== Zinc finger HIT domain-containing protein 1 (ZNHIT1) in Homo sapiens ==

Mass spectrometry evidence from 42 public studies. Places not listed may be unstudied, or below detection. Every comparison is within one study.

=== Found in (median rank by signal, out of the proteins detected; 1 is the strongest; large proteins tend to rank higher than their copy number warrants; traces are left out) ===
Flp-In T-REx 293 cells | rank 3600 of 8300 (1 study)
22Rv1 cells | rank 3800 of 7300 (1 study)
293T cells | rank 4200 of 7600 (1 study)
293T cells (Homo sapiens with Severe acute respiratory syndrome coronavirus 2) | rank 4300 of 7600 (1 study)
Huh7 cells (Homo sapiens with Severe acute respiratory syndrome coronavirus 2) | rank 4300 of 7600 (1 study)
Huh7 cells | rank 4300 of 7600 (1 study)
MIA PaCa-2 cells | rank 4100 of 6100 (1 study)
HEK293 cells | rank 4900 of 8700 (5 studies, 4700 to 6500)
1321N1 cells | rank 5700 of 11000 (1 study)
KYSE-270 cells | rank 5200 of 8300 (1 study)
HEK293T cells | rank 5100 of 8200 (2 studies, 3600 to 6700)
SK-MEL-28 cells | rank 5900 of 11000 (1 study)
RC-K8 cells | rank 5200 of 7800 (1 study)
SU.86.86 cells | rank 5400 of 7900 (1 study)
MCF7 cells | rank 5800 of 8600 (1 study)
T-REx-293 cells | rank 6100 of 8900 (1 study)
MDA-MB-468 cells | rank 7200 of 11000 (1 study)

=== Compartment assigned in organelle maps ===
nucleus | NCI-H1568 cells, NCI-H1975 cells, NCI-H2009 cells, HEK293 cells, SGBS preadipocytes, iNeurons
nucleus, including speckles | HCC827 cells, NCI-H322 cells

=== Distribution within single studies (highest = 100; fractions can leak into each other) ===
haematopoietic and lymphoid cancer cell lines 100, autonomic ganglia cancer cell lines 84, stomach cancer cell lines 71, bone cancer cell lines 67, down to thyroid cancer cells 31

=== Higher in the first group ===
cultured human cells; covalent PIN1 inhibitor CL41 vs DMSO: 1.3-fold (n=2)
cultured human cells; covalent PIN1 inhibitor CL71 vs DMSO: 1.4-fold (n=2)
human Flp-In T-REx HEK293 cells inducibly expressing V5-FLAG-tagged GCase or empty vector; E326K GCase overexpression vs empty vector: 1.7-fold (n=2)
human Flp-In T-REx HEK293 cells inducibly expressing V5-FLAG-tagged GCase or empty vector; L444P GCase overexpression vs empty vector: 1.5-fold (n=2)
human HFFF-TERT fibroblasts; MG132 (from 2 h after infection) vs no MG132, in vaccinia virus infection at 12 h: 2.9-fold (n=3)
human HMC3 microglial cells; Torin2 (24 h) vs DMSO: 2.2-fold (n=3)
human IMR90 lung fibroblasts; 8 uM Bortezomib (4 h) vs untreated, proliferative cells: 2.8-fold (n=4)
human IMR90 lung fibroblasts; 8 uM Bortezomib (4 h) vs untreated, senescent cells: 2.3-fold (n=4)
human Ff-I01 iPSCs differentiated into hepatocyte-like cells in 2D culture; day 21 of differentiation vs day 0 iPSCs: 2.4-fold (n=3)
human K029A melanoma cells; chronic BRAF-inhibitor resistant vs parental, both DMSO-treated: 1.6-fold (n=3)
in vitro differentiated human SGBS adipocytes; rosiglitazone vs DMSO (8 days): 2.5-fold (n=3)
human U251 glioblastoma cells under continuous temozolomide treatment; temozolomide for 6 days vs untreated: 1.6-fold (n=5)
human U251 glioblastoma cells under continuous temozolomide treatment; temozolomide for 10 days vs untreated: 1.7-fold (n=5)

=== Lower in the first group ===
human A375 melanoma cells; vemurafenib (24 h) vs untreated: 1.5-fold (n=3)
human ALL-SIL T-cell acute lymphoblastic leukemia cells; triciribine (6 h) vs DMSO (6 h): 1.7-fold (n=4)
human HEK293 cells; COX6B1 knockout vs wild type: 2.1-fold (n=3)
human HEK293 cells; ATP5F1B knockout vs wild type: 1.7-fold (n=3)
human HT29 colorectal cancer cells; PHD2 and GSTP1 double knockout vs control: quantified only in Control (n=3)
human Huh7 hepatoma cells; MERS-CoV infection (24 h) vs mock: 1.5-fold (n=3)
human Huh7 hepatoma cells; 10 mM FAC with copper vs 10 mM FAC alone: 1.5-fold (n=4)
human MDA-MB-231 breast cancer cells; palbociclib (7 days) vs DMSO, in serum-containing medium: 1.3-fold (n=2)
human MDA-MB-231 breast cancer cells; palbociclib (7 days) vs DMSO, serum-free medium for the last 24 h: 1.5-fold (n=3)
human OE33 oesophageal adenocarcinoma cells; radioresistant OE33R vs parental radiosensitive OE33P: 1.5-fold (n=4)
human SH-SY5Y neuroblastoma cells; differentiation for 10 days vs undifferentiated, wild type: 2.5-fold (n=3)

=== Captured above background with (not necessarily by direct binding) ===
native mononucleosome chromatin immunoprecipitates from human HEK293T cells; VPS72 antibody IP vs GFP antibody IP: quantified only in VPS72 IP (n=2)

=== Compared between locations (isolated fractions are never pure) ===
Homo sapiens CD4+ T cells; nucleus vs cytosol, resting cells: 5.9-fold higher (n=3)

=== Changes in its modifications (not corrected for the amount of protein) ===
K66 acetylation (O43257): human HAP1 cells; MS-275 (3 µM, 24 h) vs untreated: 1.5-fold higher (n=3)